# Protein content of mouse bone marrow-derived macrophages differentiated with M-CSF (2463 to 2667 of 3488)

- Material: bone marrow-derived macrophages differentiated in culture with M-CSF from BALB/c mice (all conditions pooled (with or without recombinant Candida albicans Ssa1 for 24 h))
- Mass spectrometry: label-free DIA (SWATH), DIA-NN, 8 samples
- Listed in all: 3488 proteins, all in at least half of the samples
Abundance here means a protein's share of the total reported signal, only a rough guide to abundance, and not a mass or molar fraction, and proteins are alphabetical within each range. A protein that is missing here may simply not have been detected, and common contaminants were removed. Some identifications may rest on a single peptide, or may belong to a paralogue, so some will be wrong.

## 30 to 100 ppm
- Aarsd1 Alanyl-tRNA editing protein Aarsd1
- Abca1 Phospholipid-transporting ATPase ABCA1
- Abcb1b ATP-dependent translocase ABCB1
- Abcc1 Multidrug resistance-associated protein 1
- Acap2 Arf-GAP with coiled-coil, ANK repeat and PH domain-containing protein 2
- Acbd5 Acyl-CoA-binding domain-containing protein 5
- Acot8 Acyl-coenzyme A thioesterase 8
- Acss1 Acetyl-coenzyme A synthetase 2-like, mitochondrial
- Adam10 Disintegrin and metalloproteinase domain-containing protein 10
- Adam8 Disintegrin and metalloproteinase domain-containing protein 8
- Aldh18a1 Delta-1-pyrroline-5-carboxylate synthase
- Alg2 Alpha-1,3/1,6-mannosyltransferase ALG2
- Alkbh3 Alpha-ketoglutarate-dependent dioxygenase alkB homolog 3
- Ampd2 AMP deaminase 2
- Ankrd13a Ankyrin repeat domain-containing protein 13A
- Appl2 DCC-interacting protein 13-beta
- Arfip1 Arfaptin-1
- Arhgap22 Rho GTPase-activating protein 22
- Arhgap27 Rho GTPase-activating protein 27
- Arl3 ADP-ribosylation factor-like protein 3
- Armcx3 Armadillo repeat-containing X-linked protein 3
- Arpp19/Ensa cAMP-regulated phosphoprotein 19
- As3mt Arsenite methyltransferase
- Ascc1 Activating signal cointegrator 1 complex subunit 1
- Atp5mk ATP synthase F(0) complex subunit k, mitochondrial
- Atp8a1 Phospholipid-transporting ATPase IA
- Atxn3 Ataxin-3
- Aup1 Lipid droplet-regulating VLDL assembly factor AUP1
- Bcap29 B-cell receptor-associated protein 29
- Bloc1s3 Biogenesis of lysosome-related organelles complex 1 subunit 3
- Bola1 BolA-like protein 1
- Brix1 Ribosome biogenesis protein BRX1 homolog
- C1qb Complement C1q subcomponent subunit B
- C3 Complement C3
- Camk2g Calcium/calmodulin-dependent protein kinase type II subunit gamma
- Cand2 Cullin-associated NEDD8-dissociated protein 2
- Ccdc43 Coiled-coil domain-containing protein 43
- Ccdc50 Coiled-coil domain-containing protein 50
- Ccl9 C-C motif chemokine 9
- Cd200r1 Cell surface glycoprotein CD200 receptor 1
- Cd302 CD302 antigen
- Cdc42bpb Serine/threonine-protein kinase MRCK beta
- Cdk18 Cyclin-dependent kinase 18
- Cds2 Phosphatidate cytidylyltransferase 2
- Cel Bile salt-activated lipase
- Cfap20 Cilia- and flagella-associated protein 20
- Cggbp1 CGG triplet repeat-binding protein 1
- Chchd6 MICOS complex subunit Mic25
- Ciao3 Cytosolic iron-sulfur assembly component 3
- Ckap5 Cytoskeleton-associated protein 5
- Clasp2 CLIP-associating protein 2
- Cluh Clustered mitochondria protein homolog
- Cmc2 COX assembly mitochondrial protein 2 homolog
- Cmtr1 Cap-specific mRNA (nucleoside-2'-O-)-methyltransferase 1
- Cnnm1 Metal transporter CNNM1
- Cnrip1 CB1 cannabinoid receptor-interacting protein 1
- Cog1 Conserved oligomeric Golgi complex subunit 1
- Cops4 COP9 signalosome complex subunit 4
- Cpeb4 Cytoplasmic polyadenylation element-binding protein 4
- Cpox Oxygen-dependent coproporphyrinogen-III oxidase, mitochondrial
- Cpsf1 Cleavage and polyadenylation specificity factor subunit 1
- Cpsf3 Cleavage and polyadenylation specificity factor subunit 3
- Crlf3 Cytokine receptor-like factor 3
- Cyp4v2 Cytochrome P450 4V2
- Ddrgk1 DDRGK domain-containing protein 1
- Dhrs7b Dehydrogenase/reductase SDR family member 7B
- Dhx58 ATP-dependent RNA helicase DHX58
- Dnaja2 DnaJ homolog subfamily A member 2
- Dnajb1 DnaJ homolog subfamily B member 1
- Dnajc8 DnaJ homolog subfamily C member 8
- Dok2 Docking protein 2
- Dok3 Docking protein 3
- Dpf2 Zinc finger protein ubi-d4
- Dram2 DNA damage-regulated autophagy modulator protein 2
- Elovl1 Very long chain fatty acid elongase 1
- Eml3 Echinoderm microtubule-associated protein-like 3
- Erh Enhancer of rudimentary homolog
- Exoc3 Exocyst complex component 3
- Fam136a Protein FAM136A
- Far1 Fatty acyl-CoA reductase 1
- Fdx2 Ferredoxin-2, mitochondrial
- Folr2 Folate receptor beta
- Gatad2a Transcriptional repressor p66 alpha
- Gbe1 1,4-alpha-glucan-branching enzyme
- Gfer FAD-linked sulfhydryl oxidase ALR
- Gfm1 Elongation factor G, mitochondrial
- Gid8 Glucose-induced degradation protein 8 homolog
- Git1 ARF GTPase-activating protein GIT1
- Gmds GDP-mannose 4,6 dehydratase
- Gmip GEM-interacting protein
- Gnl1 Guanine nucleotide-binding protein-like 1
- Golga5 Golgin subfamily A member 5
- Gpcpd1 Glycerophosphocholine phosphodiesterase GPCPD1
- Gstk1 Glutathione S-transferase kappa 1
- H1-3 Histone H1.3
- H6pd GDH/6PGL endoplasmic bifunctional protein
- Hibch 3-hydroxyisobutyryl-CoA hydrolase, mitochondrial
- Hide1 Protein HIDE1
- Hsd3b7 3 beta-hydroxysteroid dehydrogenase type 7
- Hspa1b/Hspa1a Heat shock 70 kDa protein 1B
- Huwe1 E3 ubiquitin-protein ligase HUWE1
- Idua Alpha-L-iduronidase
- Ifitm2 Interferon-induced transmembrane protein 2
- Igf2r Cation-independent mannose-6-phosphate receptor
- Ilf2 Interleukin enhancer-binding factor 2
- Kif2a Kinesin-like protein KIF2A
- Lat2 Linker for activation of T-cells family member 2
- Lrrc40 Leucine-rich repeat-containing protein 40
- Lrrc57 Leucine-rich repeat-containing protein 57
- Lxn Latexin
- Map2k2 Dual specificity mitogen-activated protein kinase kinase 2
- Map2k3 Dual specificity mitogen-activated protein kinase kinase 3
- Mapre2 Microtubule-associated protein RP/EB family member 2
- Mon2 Protein MON2 homolog
- Mrpl11 Large ribosomal subunit protein uL11m
- Mrpl13 Large ribosomal subunit protein uL13m
- Mtnd4 NADH-ubiquinone oxidoreductase chain 4
- Mtor Serine/threonine-protein kinase mTOR
- Mtrex Exosome RNA helicase MTR4
- Mycbp c-Myc-binding protein
- Myd88 Myeloid differentiation primary response protein MyD88
- Myef2 Myelin expression factor 2
- Nat10 RNA cytidine acetyltransferase
- Ndufaf7 Protein arginine methyltransferase NDUFAF7, mitochondrial
- Ndufb3 NADH dehydrogenase [ubiquinone] 1 beta subcomplex subunit 3
- Ndufb6 NADH dehydrogenase [ubiquinone] 1 beta subcomplex subunit 6
- Nlrx1 NLR family member X1
- Nop2 28S rRNA (cytosine-C(5))-methyltransferase
- Ntpcr Cancer-related nucleoside-triphosphatase homolog
- Nudt16 U8 snoRNA-decapping enzyme
- Nup133 Nuclear pore complex protein Nup133
- Nup35 Nucleoporin NUP35
- Nup50 Nuclear pore complex protein Nup50
- Ovca2 Esterase OVCA2
- Pacs2 Phosphofurin acidic cluster sorting protein 2
- Parp10 Protein mono-ADP-ribosyltransferase PARP10
- Pdhx Pyruvate dehydrogenase protein X component, mitochondrial
- Pef1 Peflin
- Pfdn6 Prefoldin subunit 6
- Pigt GPI-anchor transamidase component PIGT
- Pik3c3 Phosphatidylinositol 3-kinase catalytic subunit type 3
- Polb DNA polymerase beta
- Poldip2 Polymerase delta-interacting protein 2
- Polr2c DNA-directed RNA polymerase II subunit RPB3
- Polr2l DNA-directed RNA polymerases I, II, and III subunit RPABC5
- Ppm1f Protein phosphatase 1F
- Ppp4c Serine/threonine-protein phosphatase 4 catalytic subunit
- Ppp6r1 Serine/threonine-protein phosphatase 6 regulatory subunit 1
- Prg3 Proteoglycan 3
- Prune1 Exopolyphosphatase PRUNE1
- Prune2 Protein prune homolog 2
- Ptges Prostaglandin E synthase
- Pum2 Pumilio homolog 2
- Pym1 Partner of Y14 and mago
- Rab37 Ras-related protein Rab-37
- Rad23a UV excision repair protein RAD23 homolog A
- Rae1 mRNA export factor
- Ranbp10 Ran-binding protein 10
- Ranbp2 E3 SUMO-protein ligase RanBP2
- Ranbp9 Ran-binding protein 9
- Rbm12 RNA-binding protein 12
- Rhob Rho-related GTP-binding protein RhoB
- Rida 2-iminobutanoate/2-iminopropanoate deaminase
- Ripk3 Receptor-interacting serine/threonine-protein kinase 3
- Rmdn1 Regulator of microtubule dynamics protein 1
- Rmdn3 Regulator of microtubule dynamics protein 3
- Rnmt mRNA cap guanine-N(7) methyltransferase
- Rtf1 RNA polymerase-associated protein RTF1 homolog
- Seh1l Nucleoporin SEH1
- Septin6 Septin-6
- Slain2 SLAIN motif-containing protein 2
- Slc16a3 Monocarboxylate transporter 4
- Smchd1 Structural maintenance of chromosomes flexible hinge domain-containing protein 1
- Smndc1 Survival of motor neuron-related-splicing factor 30
- Smpdl3b Acid sphingomyelinase-like phosphodiesterase 3b
- Snap29 Synaptosomal-associated protein 29
- Snx8 Sorting nexin-8
- Srd5a3 Polyprenal reductase
- Srrm1 Serine/arginine repetitive matrix protein 1
- Stx3 Syntaxin-3
- Sumf1 Formylglycine-generating enzyme
- Tars2 Threonine--tRNA ligase, mitochondrial
- Tbc1d5 TBC1 domain family member 5
- Tfip11 Tuftelin-interacting protein 11
- Thoc3 THO complex subunit 3
- Thumpd1 THUMP domain-containing protein 1
- Timm8b Mitochondrial import inner membrane translocase subunit Tim8 B
- Tmed4 Transmembrane emp24 domain-containing protein 4
- Tmem165 Putative divalent cation/proton antiporter TMEM165
- Tmx1 Thioredoxin-related transmembrane protein 1
- Tpcn2 Two pore channel protein 2
- Trmt2a tRNA (uracil-5-)-methyltransferase homolog A
- Ube3a Ubiquitin-protein ligase E3A
- Ufm1 Ubiquitin-fold modifier 1
- Usp15 Ubiquitin carboxyl-terminal hydrolase 15
- Usp47 Ubiquitin carboxyl-terminal hydrolase 47
- Vma21 Vacuolar ATPase assembly integral membrane protein Vma21
- Vps33b Vacuolar protein sorting-associated protein 33B
- Vps37c Vacuolar protein sorting-associated protein 37C
- Vrk1 Serine/threonine-protein kinase VRK1
- Wtap Pre-mRNA-splicing regulator WTAP
- Yif1b Protein YIF1B
- Zc3h11a Zinc finger CCCH domain-containing protein 11A
- Zcchc8 Zinc finger CCHC domain-containing protein 8
- Zfp36l2/Zfp36l1 mRNA decay activator protein ZFP36L2